# Mus musculus cAMP-dependent protein kinase inhibitor beta (Pkib)

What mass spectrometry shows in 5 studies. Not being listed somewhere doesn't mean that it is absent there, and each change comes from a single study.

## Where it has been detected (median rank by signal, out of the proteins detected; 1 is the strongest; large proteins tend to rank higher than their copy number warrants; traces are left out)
- mini-oocytes: rank 3600 of 6000 (1 study)

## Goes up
- primary B cells from mouse lymph nodes | activated vs naive | 63-fold (n=3)
- CD19+ B cells sorted from lymph nodes of adult C57BL/6 mice | LPS and IL-4 (24 h) vs naive | 55-fold (n=3)
- B cells purified from lymph nodes of adult C57BL/6 mice | anti-CD40 + IL-4 (40 h) vs naive | 10-fold (n=3)
- B cells purified from lymph nodes of adult C57BL/6 mice | anti-IgM + anti-CD40 + IL-4 (40 h) vs naive | 12-fold (n=3)
- B cells purified from lymph nodes of adult C57BL/6 mice | anti-IgM + IL-4 (40 h) vs naive | 9.7-fold (n=3)
- brain of C57BL/6J mice | 4 weeks vs 1 week of age | quantified only in 4 weeks (n=9)
- MutuDC dendritic cell line from mouse | CpG vs mock | 2.7-fold (n=3)

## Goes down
- B cells purified from lymph nodes of adult C57BL/6 mice | anti-CD40 (40 h) vs naive | quantified only in naive (n=3)
- B cells purified from lymph nodes of adult C57BL/6 mice | anti-IgM (40 h) vs naive | quantified only in naive (n=3)
- cytoplasmic fraction of bone marrow cells from INR leukemic mice co-cultured with bone marrow endothelial cells | Compound 27 Elovl1 inhibitor (5 days) vs vehicle | 1.6-fold (n=3)